# SAO (Amine oxidase), Bos taurus

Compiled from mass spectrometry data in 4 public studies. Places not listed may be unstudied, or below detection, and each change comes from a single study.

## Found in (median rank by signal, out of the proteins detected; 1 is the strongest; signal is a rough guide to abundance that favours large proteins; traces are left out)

  blood plasma | rank 50 of 180 (1 study)
  corpus luteum | rank 240 of 1700 (1 study)
  submandibular gland | rank 1200 of 3100 (1 study)

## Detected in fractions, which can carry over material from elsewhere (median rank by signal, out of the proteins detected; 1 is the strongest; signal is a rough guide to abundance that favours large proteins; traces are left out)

  ovarian medulla, decellularized extracellular matrix | rank 560 of 2200 (1 study)

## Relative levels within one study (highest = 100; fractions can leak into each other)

  ovarian medulla decellularized extracellular matrix 100, endometrium decellularized extracellular matrix 80, ovarian cortex decellularized extracellular matrix 70, oviduct decellularized extracellular matrix 45